Title: Proteome response of human U937 promonocytic cells to prostratin

U937 is a human promonocytic lymphoma line and the uninfected parent of the latently HIV-1-infected U1 clone. Prostratin is a non-tumour-promoting phorbol ester that activates protein kinase C and is studied as an HIV latency-reversing agent. Cells were treated with 6 µM prostratin for the last 24 h of a 48 h culture and compared with untreated cells.

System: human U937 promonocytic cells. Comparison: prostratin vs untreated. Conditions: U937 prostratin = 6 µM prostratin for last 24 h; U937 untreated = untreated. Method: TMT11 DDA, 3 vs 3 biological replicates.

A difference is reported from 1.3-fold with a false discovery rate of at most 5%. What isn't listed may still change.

Of 6450 proteins tested, 177 were higher and 150 lower in “U937 prostratin” than in “U937 untreated”.

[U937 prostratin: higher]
gene_name	protein_name	factor	same_direction_in	q
POMP	Proteasome maturation protein	2.6×	3/3	0.005
TPSAB1	Tryptase alpha/beta-1	2.5×	3/3	0.0006
DHFR	Dihydrofolate reductase	2.4×	3/3	3e-05
ABHD3	Phospholipase ABHD3	2.4×	3/3	0.0002
UBE2J1	Ubiquitin-conjugating enzyme E2 J1	2.3×	3/3	4e-05
DOCK10	Dedicator of cytokinesis protein 10	2.3×	3/3	3e-05
RCBTB2	RCC1 and BTB domain-containing protein 2	2×	3/3	0.03
CDK14	Cyclin-dependent kinase 14	2×	3/3	0.0004
ICAM2	Intercellular adhesion molecule 2	2×	3/3	0.002
KIR3DX1	Putative killer cell immunoglobulin-like receptor-like protein KIR3DX1	2×	3/3	0.002
ITGAX	Integrin alpha-X	2×	2/2	0.008
N4BP2	NEDD4-binding protein 2	2×	3/3	0.008
HLA-E	HLA class I histocompatibility antigen, alpha chain E	1.9×	3/3	0.0002
KANK2	KN motif and ankyrin repeat domain-containing protein 2	1.9×	3/3	0.0005
SLA	Src-like-adapter	1.9×	2/2	0.04
GCLM	Glutamate--cysteine ligase regulatory subunit	1.9×	3/3	4e-05
LPIN1	Phosphatidate phosphatase LPIN1	1.8×	3/3	0.002
RECK	Reversion-inducing cysteine-rich protein with Kazal motifs	1.8×	3/3	0.002
RIGI	Antiviral innate immune response receptor RIG-I	1.8×	3/3	0.005
NCF1	Neutrophil cytosol factor 1	1.8×	2/2	0.02
LRRC58	Leucine-rich repeat-containing protein 58	1.8×	3/3	0.0002
HDAC7	Histone deacetylase 7	1.8×	3/3	0.0005
AMD1	S-adenosylmethionine decarboxylase proenzyme	1.7×	3/3	0.001
CPNE2	Copine-2	1.7×	3/3	0.0002
ITGB2	Integrin beta-2	1.7×	3/3	6e-05
DGKD	Diacylglycerol kinase delta	1.7×	3/3	0.005
LXN	Latexin	1.7×	2/2	0.03
DPEP1	Dipeptidase 1	1.7×	3/3	0.006
ANTXR2	Anthrax toxin receptor 2	1.7×	3/3	0.0007
PGPEP1	Pyroglutamyl-peptidase 1	1.7×	3/3	0.01
RASA1	Ras GTPase-activating protein 1	1.7×	3/3	0.0002
RIOK3	Serine/threonine-protein kinase RIO3	1.7×	3/3	0.005
PTPRE	Receptor-type tyrosine-protein phosphatase epsilon	1.7×	3/3	0.0002
FOSL2	Fos-related antigen 2	1.6×	3/3	0.0003
FCAR	Immunoglobulin alpha Fc receptor	1.6×	3/3	0.006
BAG3	BAG family molecular chaperone regulator 3	1.6×	3/3	0.0008
IL16	Pro-interleukin-16	1.6×	3/3	0.0001
MEF2C	Myocyte-specific enhancer factor 2C	1.6×	3/3	0.002
DHRS1	Dehydrogenase/reductase SDR family member 1	1.6×	3/3	0.001
TNFAIP3	Tumor necrosis factor alpha-induced protein 3	1.6×	2/2	0.009
B2M	Beta-2-microglobulin	1.6×	3/3	0.0001
AKR1C3	Aldo-keto reductase family 1 member C3	1.6×	3/3	0.0001
OPTN	Optineurin	1.6×	3/3	0.0002
COQ8A	Atypical kinase COQ8A, mitochondrial	1.6×	3/3	0.0004
NAB2	NGFI-A-binding protein 2	1.6×	3/3	0.004
GSN	Gelsolin	1.6×	3/3	0.0001
HDAC5	Histone deacetylase 5	1.6×	2/2	0.03
RASSF4	Ras association domain-containing protein 4	1.6×	2/2	0.007
YES1	Tyrosine-protein kinase Yes	1.6×	3/3	0.0005
SLC12A6	Solute carrier family 12 member 6	1.6×	3/3	0.001
DHRS9	Dehydrogenase/reductase SDR family member 9	1.6×	3/3	0.003
ITGAM	Integrin alpha-M	1.6×	3/3	0.0001
AKAP13	A-kinase anchor protein 13	1.5×	3/3	0.0008
HLA-C	HLA class I histocompatibility antigen, C alpha chain	1.5×	3/3	0.0003
AMPD3	AMP deaminase 3	1.5×	3/3	0.0005
BIN2	Bridging integrator 2	1.5×	3/3	0.0002
RASSF5	Ras association domain-containing protein 5	1.5×	2/2	0.02
ARHGAP18	Rho GTPase-activating protein 18	1.5×	3/3	0.0002
IL17RA	Interleukin-17 receptor A	1.5×	3/3	0.008
CASTOR2	Cytosolic arginine sensor for mTORC1 subunit 2	1.5×	3/3	0.02
ZDHHC3	Palmitoyltransferase ZDHHC3	1.5×	3/3	0.001
LAT2	Linker for activation of T-cells family member 2	1.5×	3/3	0.0002
EVL	Ena/VASP-like protein	1.5×	3/3	0.0002
RPL38	Large ribosomal subunit protein eL38	1.5×	3/3	0.002
SUN2	SUN domain-containing protein 2	1.5×	3/3	0.004
PHLPP1	PH domain leucine-rich repeat-containing protein phosphatase 1	1.5×	3/3	0.01
AHR	Aryl hydrocarbon receptor	1.5×	3/3	0.006
LGALS8	Galectin-8	1.5×	3/3	0.001
CD82	CD82 antigen	1.5×	3/3	0.008
FMNL3	Formin-like protein 3	1.5×	3/3	0.03
PALS2	Protein PALS2	1.5×	3/3	0.0003
SGO1	Shugoshin 1	1.5×	2/2	0.04
ANXA2	Annexin A2	1.5×	3/3	0.0002
TGFBR1	TGF-beta receptor type-1	1.5×	3/3	0.008
VIM	Vimentin	1.5×	3/3	0.0002
MAFF	Transcription factor MafF	1.5×	3/3	0.04
CD69	Early activation antigen CD69	1.4×	3/3	0.005
MYOF	Myoferlin	1.4×	3/3	0.001
PNPLA2	Patatin-like phospholipase domain-containing protein 2	1.4×	3/3	0.04
PRAG1	Inactive tyrosine-protein kinase PRAG1	1.4×	3/3	0.01
TMT1A	Thiol S-methyltransferase TMT1A	1.4×	3/3	0.003
CD53	Leukocyte surface antigen CD53	1.4×	3/3	0.009
ZSWIM8	Zinc finger SWIM domain-containing protein 8	1.4×	3/3	0.02
TRPM7	Transient receptor potential cation channel subfamily M member 7	1.4×	3/3	0.001
KBTBD2	Kelch repeat and BTB domain-containing protein 2	1.4×	3/3	0.006
PLEKHO2	Pleckstrin homology domain-containing family O member 2	1.4×	3/3	0.0004
SCPEP1	Retinoid-inducible serine carboxypeptidase	1.4×	3/3	0.0002
VASP	Vasodilator-stimulated phosphoprotein	1.4×	3/3	0.0003
TLR2	Toll-like receptor 2	1.4×	3/3	0.01
WDR45	WD repeat domain phosphoinositide-interacting protein 4	1.4×	3/3	0.005
GAS7	Growth arrest-specific protein 7	1.4×	3/3	0.0007
ARHGAP25	Rho GTPase-activating protein 25	1.4×	3/3	0.0003
PRKAR1A	cAMP-dependent protein kinase type I-alpha regulatory subunit	1.4×	3/3	0.0005
NT5C2	Cytosolic purine 5'-nucleotidase	1.4×	3/3	0.0003
PRNP	Major prion protein	1.4×	3/3	0.006
MARK3	MAP/microtubule affinity-regulating kinase 3	1.4×	3/3	0.01
LASP1	LIM and SH3 domain protein 1	1.4×	3/3	0.0003
OSBPL11	Oxysterol-binding protein-related protein 11	1.4×	3/3	0.003
ZYX	Zyxin	1.4×	3/3	0.0003
CAPG	Macrophage-capping protein	1.4×	3/3	0.0003
REL	Proto-oncogene c-Rel	1.4×	3/3	0.0003
CAP1	Adenylyl cyclase-associated protein 1	1.4×	3/3	0.0003
OXSR1	Serine/threonine-protein kinase OSR1	1.4×	3/3	0.0003
MAP2K6	Dual specificity mitogen-activated protein kinase kinase 6	1.4×	3/3	0.01
CLEC12A	C-type lectin domain family 12 member A	1.4×	3/3	0.02
TRAF3IP3	TRAF3-interacting JNK-activating modulator	1.4×	3/3	0.0007
NMI	N-myc-interactor	1.4×	3/3	0.0006
RBM47	RNA-binding protein 47	1.4×	3/3	0.01
NFKB2	Nuclear factor NF-kappa-B p100 subunit	1.4×	3/3	0.001
CD44	CD44 antigen	1.4×	3/3	0.0003
NCF1C	Putative neutrophil cytosol factor 1C	1.4×	3/3	0.04
ALOX5AP	Arachidonate 5-lipoxygenase-activating protein	1.4×	3/3	0.002
SNX4	Sorting nexin-4	1.4×	3/3	0.02
JUNB	Transcription factor JunB	1.4×	3/3	0.001
PLCB1	1-phosphatidylinositol 4,5-bisphosphate phosphodiesterase beta-1	1.4×	3/3	0.007
OAT	Ornithine aminotransferase, mitochondrial	1.4×	3/3	0.0003
AHNAK	Neuroblast differentiation-associated protein AHNAK	1.4×	3/3	0.0004
CD101	Immunoglobulin superfamily member 2	1.4×	3/3	0.009
KIFAP3	Kinesin-associated protein 3	1.4×	3/3	0.01
LCP2	Lymphocyte cytosolic protein 2	1.4×	3/3	0.0004
SH3GLB1	Endophilin-B1	1.4×	3/3	0.0007
TRIM26	Tripartite motif-containing protein 26	1.4×	3/3	0.002
TRIM21	E3 ubiquitin-protein ligase TRIM21	1.4×	3/3	0.0004
H2BC12	Histone H2B type 1-K	1.4×	2/2	0.01
RICTOR	Rapamycin-insensitive companion of mTOR	1.4×	3/3	0.004
IFIT3	Interferon-induced protein with tetratricopeptide repeats 3	1.4×	3/3	0.01
CALCOCO1	Calcium-binding and coiled-coil domain-containing protein 1	1.4×	3/3	0.02
PTPN7	Tyrosine-protein phosphatase non-receptor type 7	1.4×	3/3	0.0004
UBE2B	Ubiquitin-conjugating enzyme E2 B	1.4×	3/3	0.004
TBC1D7	TBC1 domain family member 7	1.4×	3/3	0.03
TYMP	Thymidine phosphorylase	1.4×	3/3	0.04
RBL1	Retinoblastoma-like protein 1	1.4×	3/3	0.02
JCAD	Junctional cadherin 5-associated protein	1.3×	2/2	0.02
TRIM38	E3 ubiquitin-protein ligase TRIM38	1.3×	3/3	0.01
NRP1	Neuropilin-1	1.3×	3/3	0.04
UFM1	Ubiquitin-fold modifier 1	1.3×	3/3	0.007
ENG	Endoglin	1.3×	3/3	0.004
PLA2G15	Lysosomal phospholipase A and acyltransferase	1.3×	3/3	0.004
PSME4	Proteasome activator complex subunit 4	1.3×	3/3	0.0005
EVI2B	Protein EVI2B	1.3×	3/3	0.003
BIN3	Bridging integrator 3	1.3×	3/3	0.03
DNMT3A	DNA (cytosine-5)-methyltransferase 3A	1.3×	3/3	0.001
GNG12	Guanine nucleotide-binding protein G(I)/G(S)/G(O) subunit gamma-12	1.3×	3/3	0.03
FCGRT	IgG receptor FcRn large subunit p51	1.3×	3/3	0.007
IRAK3	Interleukin-1 receptor-associated kinase 3	1.3×	3/3	0.007
ERBIN	Erbin	1.3×	3/3	0.002
ACAP2	Arf-GAP with coiled-coil, ANK repeat and PH domain-containing protein 2	1.3×	3/3	0.0005
IFI35	Interferon-induced 35 kDa protein	1.3×	3/3	0.005
PPP1R18	Phostensin	1.3×	3/3	0.0005
GCHFR	GTP cyclohydrolase 1 feedback regulatory protein	1.3×	3/3	0.002
HLA-B	HLA class I histocompatibility antigen, B alpha chain	1.3×	3/3	0.006
CORO7	Coronin-7	1.3×	3/3	0.0006
ATP1B1	Sodium/potassium-transporting ATPase subunit beta-1	1.3×	3/3	0.008
POTEJ	POTE ankyrin domain family member J	1.3×	3/3	0.005
GNG10	Guanine nucleotide-binding protein G(I)/G(S)/G(O) subunit gamma-10	1.3×	3/3	0.01
MALT1	Mucosa-associated lymphoid tissue lymphoma translocation protein 1	1.3×	3/3	0.003
NPC1	NPC intracellular cholesterol transporter 1	1.3×	3/3	0.0007
IP6K1	Inositol hexakisphosphate kinase 1	1.3×	3/3	0.006
UNC119B	Protein unc-119 homolog B	1.3×	3/3	0.001
STX16	Syntaxin-16	1.3×	3/3	0.02
CD58	Lymphocyte function-associated antigen 3	1.3×	3/3	0.01
NOP53	Ribosome biogenesis protein NOP53	1.3×	3/3	0.005
MARK2	Serine/threonine-protein kinase MARK2	1.3×	3/3	0.009
RPL18	Large ribosomal subunit protein eL18	1.3×	3/3	0.0006
GNA13	Guanine nucleotide-binding protein subunit alpha-13	1.3×	3/3	0.0008
RETREG3	Reticulophagy regulator 3	1.3×	3/3	0.006
APOL2	Apolipoprotein L2	1.3×	3/3	0.003
HAGH	Hydroxyacylglutathione hydrolase, mitochondrial	1.3×	3/3	0.003
NCK2	Cytoplasmic protein NCK2	1.3×	3/3	0.003
BASP1	Brain acid soluble protein 1	1.3×	3/3	0.0008
ANXA5	Annexin A5	1.3×	3/3	0.0007
ROCK1	Rho-associated protein kinase 1	1.3×	3/3	0.0007
MTM1	Myotubularin	1.3×	3/3	0.001
TRNAU1AP	tRNA selenocysteine 1-associated protein 1	1.3×	3/3	0.05
MTR	Methionine synthase	1.3×	3/3	0.007
SASH3	SAM and SH3 domain-containing protein 3	1.3×	3/3	0.001
OSBPL3	Oxysterol-binding protein-related protein 3	1.3×	3/3	0.0008

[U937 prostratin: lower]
gene_name	protein	factor	same_direction_in	q
SCD	Stearoyl-CoA desaturase	2.9×	3/3	0.0001
JUN	Transcription factor Jun	2.5×	3/3	0.04
EPX	Eosinophil peroxidase	2.3×	2/2	0.001
FADS2	Acyl-CoA 6-desaturase	2.3×	3/3	6e-05
PIP5K1C	Phosphatidylinositol 4-phosphate 5-kinase type-1 gamma	2.3×	3/3	0.0008
MPO	Myeloperoxidase	2.2×	3/3	4e-05
SLC1A5	Neutral amino acid transporter B(0)	2.1×	3/3	0.0001
HMGCS1	Hydroxymethylglutaryl-CoA synthase, cytoplasmic	2×	3/3	4e-05
IGFBP2	Insulin-like growth factor-binding protein 2	2×	3/3	0.002
PSTPIP2	Proline-serine-threonine phosphatase-interacting protein 2	2×	3/3	0.02
PROCR	Endothelial protein C receptor	1.9×	3/3	0.002
CD4	T-cell surface glycoprotein CD4	1.9×	3/3	0.002
SLC29A1	Equilibrative nucleoside transporter 1	1.9×	3/3	0.0002
NXF3	Nuclear RNA export factor 3	1.9×	2/2	0.004
SIGLEC12	Sialic acid-binding Ig-like lectin 12	1.9×	2/2	0.04
IVNS1ABP	Influenza virus NS1A-binding protein	1.8×	3/3	0.0009
QSOX1	Sulfhydryl oxidase 1	1.8×	3/3	0.006
PODXL	Podocalyxin	1.8×	3/3	0.0002
IGFBP7	Insulin-like growth factor-binding protein 7	1.7×	3/3	0.004
REXO1	RNA exonuclease 1 homolog	1.7×	2/2	0.02
IFRD1	Interferon-related developmental regulator 1	1.7×	2/2	0.02
TNFSF13B	Tumor necrosis factor ligand superfamily member 13B	1.7×	3/3	0.008
LRPAP1	Alpha-2-macroglobulin receptor-associated protein	1.7×	3/3	9e-05
STXBP5L	Syntaxin-binding protein 5-like	1.7×	3/3	0.006
CEP57	Centrosomal protein of 57 kDa	1.7×	3/3	0.006
FDFT1	Squalene synthase	1.7×	3/3	0.0001
RRM1	Ribonucleoside-diphosphate reductase large subunit	1.7×	3/3	0.0001
MFSD1	Lysosomal dipeptide transporter MFSD1	1.7×	3/3	0.008
SLC1A4	Neutral amino acid transporter A	1.6×	3/3	0.0002
TFAP4	Transcription factor AP-4	1.6×	3/3	0.001
NET1	Neuroepithelial cell-transforming gene 1 protein	1.6×	3/3	0.01
VAMP8	Vesicle-associated membrane protein 8	1.6×	3/3	0.0001
BST2	Bone marrow stromal antigen 2	1.6×	3/3	0.0004
SLC16A1	Monocarboxylate transporter 1	1.6×	3/3	0.0001
DNAH5	Dynein axonemal heavy chain 5	1.6×	3/3	0.04
SLC4A7	Sodium bicarbonate cotransporter 3	1.6×	3/3	0.001
OBI1	ORC ubiquitin ligase 1	1.6×	3/3	0.0005
MRC2	C-type mannose receptor 2	1.6×	3/3	0.0002
STUB1	E3 ubiquitin-protein ligase CHIP	1.6×	3/3	0.0003
SLC39A14	Metal cation symporter ZIP14	1.6×	3/3	0.004
SLC7A5	Large neutral amino acids transporter small subunit 1	1.6×	3/3	0.0002
SATB1	DNA-binding protein SATB1	1.6×	3/3	0.0001
LIMA1	LIM domain and actin-binding protein 1	1.6×	3/3	0.0001
TIMM8B	Mitochondrial import inner membrane translocase subunit Tim8 B	1.6×	3/3	0.0002
H2BC26	Histone H2B type 3-B	1.6×	3/3	0.0004
TYMS	Thymidylate synthase	1.5×	3/3	0.0001
GTF3A	Transcription factor IIIA	1.5×	3/3	0.0006
C19orf53	Leydig cell tumor 10 kDa protein homolog	1.5×	3/3	0.0009
SSH2	Protein phosphatase Slingshot homolog 2	1.5×	3/3	0.002
ADCY1	Adenylate cyclase type 1	1.5×	3/3	0.008
IFRD2	Interferon-related developmental regulator 2	1.5×	3/3	0.006
CLEC11A	C-type lectin domain family 11 member A	1.5×	2/2	0.005
SPN	Leukosialin	1.5×	3/3	0.0002
SEC14L3	SEC14-like protein 3	1.5×	3/3	0.01
CUEDC2	CUE domain-containing protein 2	1.5×	3/3	0.006
MID1IP1	Mid1-interacting protein 1	1.5×	3/3	0.03
NOMO3	BOS complex subunit NOMO3	1.5×	2/2	0.01
NOPCHAP1	NOP protein chaperone 1	1.5×	3/3	0.004
SKP2	S-phase kinase-associated protein 2	1.5×	3/3	0.006
RNF181	E3 ubiquitin-protein ligase RNF181	1.5×	3/3	0.002
SLC3A2	Amino acid transporter heavy chain SLC3A2	1.5×	3/3	0.0002
TCF3	Transcription factor E2-alpha	1.5×	2/2	0.04
NTAQ1	Protein N-terminal glutamine amidohydrolase	1.5×	2/2	0.03
PIK3AP1	Phosphoinositide 3-kinase adapter protein 1	1.5×	3/3	0.0003
PRKCB	Protein kinase C beta type	1.5×	3/3	0.0002
CST7	Cystatin-F	1.5×	3/3	0.009
BUD23	18S rRNA (guanine-N(7))-methyltransferase	1.5×	3/3	0.002
ATP2B2	Plasma membrane calcium-transporting ATPase 2	1.5×	3/3	0.04
FADS1	Acyl-CoA (8-3)-desaturase	1.5×	3/3	0.007
PRKCD	Protein kinase C delta type	1.5×	3/3	0.0002
CLK3	Dual specificity protein kinase CLK3	1.5×	3/3	0.0005
CLUH	Clustered mitochondria protein homolog	1.4×	3/3	0.0002
BSG	Basigin	1.4×	3/3	0.0005
AGXT2	Alanine--glyoxylate aminotransferase 2, mitochondrial	1.4×	3/3	0.007
DAG1	Dystroglycan 1	1.4×	3/3	0.006
PACSIN3	Protein kinase C and casein kinase substrate in neurons protein 3	1.4×	3/3	0.003
NLRC3	NLR family CARD domain-containing protein 3	1.4×	3/3	0.02
GRPEL2	GrpE protein homolog 2, mitochondrial	1.4×	3/3	0.005
METAP2	Methionine aminopeptidase 2	1.4×	3/3	0.0003
ASNS	Asparagine synthetase [glutamine-hydrolyzing]	1.4×	3/3	0.0003
TRIM28	Transcription intermediary factor 1-beta	1.4×	3/3	0.0003
CCDC167	Coiled-coil domain-containing protein 167	1.4×	3/3	0.005
RPL37	Large ribosomal subunit protein eL37	1.4×	3/3	0.001
GTSF1	Gametocyte-specific factor 1	1.4×	3/3	0.0003
GPATCH4	G patch domain-containing protein 4	1.4×	3/3	0.0004
RAB20	Ras-related protein Rab-20	1.4×	3/3	0.008
TCHP	Trichoplein keratin filament-binding protein	1.4×	2/2	0.004
GAPDHS	Glyceraldehyde-3-phosphate dehydrogenase, testis-specific	1.4×	2/2	0.03
TIPIN	TIMELESS-interacting protein	1.4×	2/2	0.02
AASDHPPT	L-aminoadipate-semialdehyde dehydrogenase-phosphopantetheinyl transferase	1.4×	3/3	0.0003
CTSG	Cathepsin G	1.4×	3/3	0.0008
HSBP1	Heat shock factor-binding protein 1	1.4×	3/3	0.002
ADA2	Adenosine deaminase 2	1.4×	3/3	0.0004
SSNA1	Microtubule nucleation factor SSNA1	1.4×	3/3	0.003
KIF9	Kinesin-like protein KIF9	1.4×	2/2	0.02
SLC15A4	Solute carrier family 15 member 4	1.4×	2/2	0.03
HLTF	Helicase-like transcription factor	1.4×	3/3	0.0004
FASN	Fatty acid synthase	1.4×	3/3	0.0003
SLC43A3	Equilibrative nucleobase transporter 1	1.4×	3/3	0.0006
IMPA2	Inositol monophosphatase 2	1.4×	3/3	0.0005
SSBP4	Single-stranded DNA-binding protein 4	1.4×	3/3	0.008
LPCAT1	Lysophosphatidylcholine acyltransferase 1	1.4×	3/3	0.001
NAF1	H/ACA ribonucleoprotein complex non-core subunit NAF1	1.4×	3/3	0.01
HSPBP1	Hsp70-binding protein 1	1.4×	3/3	0.0004
NOLC1	Nucleolar and coiled-body phosphoprotein 1	1.4×	3/3	0.0004
VSIR	V-type immunoglobulin domain-containing suppressor of T-cell activation	1.4×	3/3	0.005
NAGLU	Alpha-N-acetylglucosaminidase	1.4×	3/3	0.01
ABCF2	ATP-binding cassette sub-family F member 2	1.4×	3/3	0.0004
JPT1	Jupiter microtubule associated homolog 1	1.4×	3/3	0.0004
PSME3IP1	PSME3-interacting protein	1.4×	3/3	0.0004
EIF4G1	Eukaryotic translation initiation factor 4 gamma 1	1.4×	3/3	0.0004
RRM2	Ribonucleoside-diphosphate reductase subunit M2	1.4×	3/3	0.0004
GPT2	Alanine aminotransferase 2	1.4×	3/3	0.006
CCDC178	Coiled-coil domain-containing protein 178	1.4×	3/3	0.002
AMMECR1	Nuclear protein AMMECR1	1.4×	3/3	0.01
SLC2A5	Solute carrier family 2, facilitated glucose transporter member 5	1.4×	3/3	0.007
RPL37A	Large ribosomal subunit protein eL43	1.4×	3/3	0.0007
HAUS8	HAUS augmin-like complex subunit 8	1.4×	3/3	0.004
CETN3	Centrin-3	1.4×	3/3	0.003
HMG20B	SWI/SNF-related matrix-associated actin-dependent regulator of chromatin subfamily E member 1-related	1.4×	3/3	0.01
IRF2BP2	Interferon regulatory factor 2-binding protein 2	1.4×	3/3	0.0004
UBE2T	Ubiquitin-conjugating enzyme E2 T	1.4×	3/3	0.0008
COA4	Cytochrome c oxidase assembly factor 4 homolog, mitochondrial	1.4×	3/3	0.002
TESC	Calcineurin B homologous protein 3	1.4×	3/3	0.0004
CCDC86	Coiled-coil domain-containing protein 86	1.4×	3/3	0.005
AP3B2	AP-3 complex subunit beta-2	1.3×	3/3	0.01
ZNRD2	Protein ZNRD2	1.3×	3/3	0.002
UXT	Protein UXT	1.3×	3/3	0.003
P4HA1	Prolyl 4-hydroxylase subunit alpha-1	1.3×	3/3	0.0005
SCARB1	Scavenger receptor class B member 1	1.3×	3/3	0.01
ARG1	Arginase-1	1.3×	3/3	0.02
PDCL3	Phosducin-like protein 3	1.3×	3/3	0.0005
ING3	Inhibitor of growth protein 3	1.3×	3/3	0.03
PHPT1	14 kDa phosphohistidine phosphatase	1.3×	3/3	0.02
DHX33	ATP-dependent RNA helicase DHX33	1.3×	3/3	0.002
TMEM87A	Transmembrane protein 87A	1.3×	3/3	0.007
BPNT2	Golgi-resident adenosine 3',5'-bisphosphate 3'-phosphatase	1.3×	3/3	0.008
PDCD2	Programmed cell death protein 2	1.3×	3/3	0.002
GSDMA	Gasdermin-A	1.3×	3/3	0.04
DHCR7	7-dehydrocholesterol reductase	1.3×	3/3	0.004
ZNF706	Zinc finger protein 706	1.3×	3/3	0.0008
EEF2K	Eukaryotic elongation factor 2 kinase	1.3×	3/3	0.003
LIX1L	LIX1-like protein	1.3×	2/2	0.03
C15orf39	Uncharacterized protein C15orf39	1.3×	3/3	0.004
USP36	Ubiquitin carboxyl-terminal hydrolase 36	1.3×	3/3	0.005
DDX49	Probable ATP-dependent RNA helicase DDX49	1.3×	3/3	0.01
GOLGA8M	Golgin subfamily A member 8M	1.3×	3/3	0.01
GSE1	Genetic suppressor element 1	1.3×	3/3	0.008
RPL21	Large ribosomal subunit protein eL21	1.3×	3/3	0.006
RBM19	Probable RNA-binding protein 19	1.3×	3/3	0.002

Enzymes of sterol and fatty acid synthesis, including HMGCS1, squalene synthase, SCD and FADS2, decrease. The leukocyte integrins alpha-X and beta-2 and the NADPH oxidase subunit NCF1 increase. These cells carry no provirus, so the changes reflect the drug acting on uninfected cells.